**BP2497 – Zinc protease in Bordetella pertussis**

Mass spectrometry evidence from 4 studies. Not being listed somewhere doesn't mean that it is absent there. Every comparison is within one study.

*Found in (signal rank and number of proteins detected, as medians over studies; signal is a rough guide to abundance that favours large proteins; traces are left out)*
* cultured cells: rank 200 of 1500 (4 studies, 97 to 300)

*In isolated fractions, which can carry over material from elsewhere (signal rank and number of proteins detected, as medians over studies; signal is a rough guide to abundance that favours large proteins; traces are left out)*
* cultured cells, culture medium: rank 58 of 710 (1 study)

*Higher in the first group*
* hfq deletion vs wild type, both in iron-replete medium [Bordetella pertussis Tohama I cultured in Steiner-Scholte medium]: 1.6x (n=4)

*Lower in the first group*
* 50 mM MgSO4 modulating conditions vs non-modulating conditions, in wild type [Bordetella pertussis Tohama I cells grown in Stainer-Scholte medium]: 2.1x (n=5)